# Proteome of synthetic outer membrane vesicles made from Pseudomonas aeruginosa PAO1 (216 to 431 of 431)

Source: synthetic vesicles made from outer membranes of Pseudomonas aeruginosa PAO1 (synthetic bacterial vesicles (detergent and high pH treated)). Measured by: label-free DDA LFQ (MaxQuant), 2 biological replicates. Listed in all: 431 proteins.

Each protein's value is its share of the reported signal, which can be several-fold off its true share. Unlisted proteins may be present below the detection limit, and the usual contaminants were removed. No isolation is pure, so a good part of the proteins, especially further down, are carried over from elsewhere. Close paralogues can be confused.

Gene,Description,Share (ppm),Detected in
tatA,Sec-independent protein translocase protein TatA,110,2/2
PA0563,DUF805 domain-containing protein,110,2/2
PA3794,Uncharacterized protein,110,2/2
PA2793,Lipoprotein,110,2/2
rpsR,Small ribosomal subunit protein bS18,110,2/2
pilF,Type IV pilus assembly protein PilF,110,2/2
rpsT,Small ribosomal subunit protein bS20,99,1/2
PA5146,AsmA domain-containing protein,99,2/2
rpsP,Small ribosomal subunit protein bS16,93,2/2
tolB,Tol-Pal system protein TolB,93,2/2
femA,"Ferric-mycobactin receptor, FemA",92,2/2
PA2536,Probable phosphatidate cytidylyltransferase,90,2/2
rpsH,Small ribosomal subunit protein uS8,89,2/2
PA5530,Probable MFS dicarboxylate transporter,88,2/2
PA4492,DUF2135 domain-containing protein,86,2/2
cntO,Metal-pseudopaline receptor CntO,84,2/2
pilE,Type IV pilus non-core minor pilin PilE,81,2/2
arcD,Arginine/ornithine antiporter,80,2/2
rpsQ,Small ribosomal subunit protein uS17,74,2/2
quiP,Acyl-homoserine lactone acylase QuiP,73,2/2
PA3766,Probable aromatic amino acid transporter,71,2/2
pslD,PslD,71,2/2
PA0156,Probable Resistance-Nodulation-Cell Division (RND) efflux membrane fusion protein,66,2/2
PA2581,Lipoprotein,66,2/2
lpxO2,Lipopolysaccharide biosynthetic protein LpxO2,65,2/2
PA1222,Membrane-bound lytic murein transglycosylase A,64,2/2
ccoP1,Cbb3-type cytochrome c oxidase subunit,63,2/2
PA2973,Probable peptidase,63,2/2
PA3535,Probable serine protease,63,2/2
rpsI,Small ribosomal subunit protein uS9,63,2/2
lnt,Apolipoprotein N-acyltransferase,63,2/2
PA2756,Uncharacterized protein,61,2/2
secY,Protein translocase subunit SecY,60,2/2
lolB,Outer-membrane lipoprotein LolB,59,2/2
fpvB,Second ferric pyoverdine receptor FpvB,59,2/2
tolQ,Tol-Pal system protein TolQ,59,2/2
ccoP2,Cbb3-type cytochrome c oxidase subunit,58,2/2
PA3483,DUF4349 domain-containing protein,58,2/2
atpC,ATP synthase epsilon chain,57,2/2
PA4292,Phosphate transporter,56,2/2
PA0961,Probable cold-shock protein,55,2/2
wbpM,Nucleotide sugar epimerase/dehydratase WbpM,55,2/2
PA4391,DUF481 domain-containing protein,53,2/2
yidC,Membrane protein insertase YidC,53,2/2
oprM,Outer membrane protein OprM,53,2/2
PA5183,Glycine zipper domain-containing protein,53,2/2
PA3309,UspA domain-containing protein,52,2/2
infB,Translation initiation factor IF-2,52,2/2
opmQ,Pyoverdine export outer membrane protein OpmQ,51,2/2
PA0071,Sulfatase-modifying factor enzyme-like domain-containing protein,51,2/2
PA2436,Uncharacterized protein,51,2/2
arnT,Undecaprenyl phosphate-alpha-4-amino-4-deoxy-L-arabinose arabinosyl transferase,50,2/2
ccoO2,"Cytochrome c oxidase, cbb3-type, CcoO subunit",50,2/2
PA3623,Lipoprotein NlpD/LppB homolog,48,2/2
PA4431,Ubiquinol-cytochrome c reductase iron-sulfur subunit,47,2/2
rpsD,Small ribosomal subunit protein uS4,46,2/2
PA5123,DUF4124 domain-containing protein,45,2/2
lysP,Lysine-specific permease,44,2/2
PA2724,Cyclic nucleotide-binding domain-containing protein,42,1/2
aer,Methyl-accepting chemotaxis protein Aer,42,2/2
PA2335,Probable TonB-dependent receptor,42,2/2
rhlE,ATP-dependent RNA helicase RhlE,42,2/2
PA3731,PspA/IM30 family protein,41,2/2
PA0541,Cytochrome c,41,2/2
opgH,Glucans biosynthesis glucosyltransferase H,41,2/2
PA1341,Amino acid ABC transporter membrane protein,41,2/2
rpsB,Small ribosomal subunit protein uS2,40,2/2
hupB,DNA-binding protein HU-beta,39,2/2
dacC,serine-type D-Ala-D-Ala carboxypeptidase,36,2/2
PA3214,ABC-type transport auxiliary lipoprotein component domain-containing protein,36,2/2
PA1767,Inactive transglutaminase fused to 7 transmembrane helices,36,2/2
PA4503,Probable permease of ABC transporter,36,2/2
tssM1,Type VI secretion system component TssM1,35,2/2
PA3923,DUF1302 domain-containing protein,34,2/2
nhaB,Na(+)/H(+) antiporter NhaB,34,2/2
PA4454,Mce/MlaD domain-containing protein,34,2/2
PA3069,Uncharacterized protein,33,2/2
PA5047,Peptidase M48 domain-containing protein,33,2/2
PA3962,Uncharacterized protein,31,2/2
PA5004,Probable glycosyl transferase,31,2/2
PA2019,Resistance-Nodulation-Cell Division (RND) multidrug efflux membrane fusion protein,30,2/2
secF,Protein translocase subunit SecF,30,1/2
PA5113,DUF3999 domain-containing protein,30,2/2
PA3020,Probable soluble lytic transglycosylase,29,2/2
fadD1,Long-chain-fatty-acid--CoA ligase,29,2/2
rpsC,Small ribosomal subunit protein uS3,29,2/2
PA0421,Tryptophan 2-monooxygenase,28,2/2
PA4718,SecDF P1 head subdomain domain-containing protein,27,2/2
nhaP2,K(+)/H(+) antiporter NhaP2,27,2/2
sdhA,Succinate dehydrogenase flavoprotein subunit,27,2/2
aroP1,Aromatic amino acid transport protein AroP1,26,2/2
PA0735,DUF4824 family protein,26,2/2
PA5001,Spore protein YkvP/CgeB glycosyl transferase-like domain-containing protein,26,2/2
PA5494,DUF2782 domain-containing protein,26,2/2
PA3267,Phospholipid/glycerol acyltransferase domain-containing protein,26,2/2
PA5306,Lipoprotein,25,1/2
PA1689,Sulfatase N-terminal domain-containing protein,25,1/2
PA1450,TPM domain-containing protein,25,2/2
atpG,ATP synthase gamma chain,24,2/2
lldP,L-lactate permease,24,2/2
PA3739,Probable sodium/hydrogen antiporter,24,2/2
flgC,Flagellar basal-body rod protein FlgC,23,2/2
kefB,Glutathione-regulated potassium-efflux system protein KefB,23,2/2
pcnB,Poly(A) polymerase I,23,1/2
dadA1,D-amino acid dehydrogenase 1,22,2/2
glpD,Glycerol-3-phosphate dehydrogenase,22,2/2
lepB,Signal peptidase I,22,2/2
PA3631,Selenium metabolism membrane protein YedE/FdhT,21,2/2
PA1048,Probable outer membrane protein,21,2/2
PA1302,Probable heme utilization protein,20,2/2
PA2527,Probable Resistance-Nodulation-Cell Division (RND) efflux transporter,20,2/2
PA5291,Probable choline transporter,20,2/2
PA1889,Uncharacterized protein,19,2/2
mreB,Cell shape-determining protein MreB,19,1/2
ftsH,ATP-dependent zinc metalloprotease FtsH,19,2/2
PA0192,Probable TonB-dependent receptor,19,2/2
PA0020,LysM domain-containing protein,19,2/2
fabZ,3-hydroxyacyl-[acyl-carrier-protein] dehydratase FabZ,19,1/2
PA1922,Probable TonB-dependent receptor,19,2/2
PA5130,Rhodanese domain-containing protein,19,1/2
PA5022,Mechanosensitive channel MscK,18,2/2
msbA,ATP-dependent lipid A-core flippase,18,2/2
PA2539,Tyrosine specific protein phosphatases domain-containing protein,18,2/2
PA3291,DUF3304 domain-containing protein,18,2/2
aotP,Arginine/ornithine transport ATP-binding protein AotP,18,2/2
PA0696,Porin,17,2/2
PA2559,DUF4946 domain-containing protein,16,2/2
PA3647,Skp-like protein,16,1/2
PA1322,Probable TonB-dependent receptor,16,2/2
pslJ,PslJ,16,2/2
PA0946,DUF2066 domain-containing protein,16,2/2
PA1025,Probable porin,16,2/2
opmD,Probable outer membrane protein,16,2/2
PA3828,Lipopolysaccharide export system permease protein LptF,15,2/2
PA0536,TPM domain-containing protein,14,2/2
PA3695,Serine aminopeptidase S33 domain-containing protein,13,2/2
PA1418,Probable sodium:solute symport protein,13,2/2
PA1398,Lipoprotein,12,1/2
PA2983,Probable tolQ-type transport protein,12,1/2
PA5257,HemY N-terminal domain-containing protein,12,2/2
PA2633,Uncharacterized protein,12,2/2
flgK,Flagellar hook-associated protein 1,12,2/2
PA4824,Uncharacterized protein,11,1/2
PA2759,Lipoprotein,11,1/2
PA4233,Probable major facilitator superfamily (MFS) transporter,11,2/2
PA1832,Probable protease,11,2/2
PA1051,Probable transporter,11,2/2
tse4,Toxin protein Tse4,11,1/2
ftsZ,Cell division protein FtsZ,11,2/2
flgL,Flagellar hook-associated protein type 3 FlgL,11,2/2
hflD,High frequency lysogenization protein HflD homolog,11,2/2
PA2026,Uncharacterized protein PA2026,10,1/2
pelB,PelB,10,1/2
PA3730,DUF1449 family protein,10,1/2
PA5158,Probable outer membrane protein,9.6,2/2
oprO,Porin O,9.2,1/2
PA4455,Intermembrane phospholipid transport system permease protein MlaE,9.1,1/2
ccmE,Cytochrome c-type biogenesis protein CcmE,8.8,1/2
fha1,Fha1,8.3,1/2
PA2854,"L,D-TPase catalytic domain-containing protein",8,2/2
PA2728,Uncharacterized protein,7.9,1/2
dsbD1,Thiol:disulfide interchange protein DsbD 1,7.9,1/2
hflK,Protein HflK,7.7,2/2
arnC,Undecaprenyl-phosphate 4-deoxy-4-formamido-L-arabinose transferase,7.6,1/2
nuoM,NADH-quinone oxidoreductase subunit M,7.5,1/2
mexC,Resistance-Nodulation-Cell Division (RND) multidrug efflux membrane fusion protein MexC,7.4,1/2
PA5075,Putative glutamine transport system permease protein GlnP,7.3,1/2
ubiB,Probable protein kinase UbiB,7.2,1/2
mrcA,Penicillin-binding protein 1A,7.2,2/2
PA5504,D-methionine ABC transporter membrane protein,7.1,1/2
algE,Alginate production protein AlgE,6.9,2/2
hflC,Protein HflC,6.9,2/2
PA2526,Probable Resistance-Nodulation-Cell Division (RND) efflux transporter,6.9,2/2
gltP,Probable proton/glutamate-aspartate symporter,6.9,1/2
PA5510,Probable transporter,6.8,1/2
PA5430,Uncharacterized protein,6.7,1/2
flgH,Flagellar L-ring protein,6.7,1/2
PA0736,DUF2157 domain-containing protein,6.6,1/2
PA0061,Lipoprotein,6.4,1/2
nuoL,NADH-quinone oxidoreductase subunit L,6.2,1/2
ftsA,Cell division protein FtsA,6,1/2
PA4453,Toluene tolerance protein,5.9,1/2
prs,Ribose-phosphate pyrophosphokinase,5.7,2/2
PA4430,Cytochrome b,5.5,1/2
PA5052,SPOR domain-containing protein,5.4,1/2
flgB,Flagellar basal body rod protein FlgB,5.4,1/2
PA3676,Probable Resistance-Nodulation-Cell Division (RND) efflux transporter,5.4,1/2
kup,Probable potassium transport system protein Kup,5.3,1/2
tonB,Protein TonB,4.9,1/2
mexG,DoxX family protein,4.8,1/2
PA2727,Protein kinase domain-containing protein,4.8,1/2
wzz,O-antigen chain length regulator,4.6,1/2
PA4222,Probable ATP-binding component of ABC transporter,4.5,1/2
ampG,AmpG,4.2,1/2
murJ,Probable lipid II flippase MurJ,4.2,1/2
PA0392,Uncharacterized protein PA0392,4,1/2
PA0825,TM2 domain-containing protein,3.9,1/2
cycB,Cytochrome c5,3.8,1/2
PA2525,Probable outer membrane protein,3.8,1/2
PA1897,Fatty acid hydroxylase domain-containing protein,3.6,1/2
PA1550,FixH family protein,3.6,1/2
PA3047,Probable D-alanyl-D-alanine carboxypeptidase,3.1,1/2
PA1809,Inner membrane ABC transporter permease protein YejB,2.9,1/2
fliP,Flagellar biosynthetic protein FliP,2.6,1/2
PA2218,Uncharacterized protein PA2218,2.6,1/2
mexH,Probable Resistance-Nodulation-Cell Division (RND) efflux membrane fusion protein,2.5,1/2
PA1451,TPM domain-containing protein,2.4,1/2
PA1631,Probable acyl-CoA dehydrogenase,2.3,1/2
tig,Trigger factor,2.3,1/2
PA0157,Probable Resistance-Nodulation-Cell Division (RND) efflux membrane fusion protein,2.2,1/2
PA4592,Probable outer membrane protein,1.8,1/2
PA3677,Probable Resistance-Nodulation-Cell Division (RND) efflux membrane fusion protein,1.2,1/2
suhB,Nus factor SuhB,1.2,1/2
PA2778,Peptidase C39-like domain-containing protein,0.94,1/2
narK2,Nitrate/nitrite transporter,0.89,1/2
PA4521,AmpE protein,0.66,1/2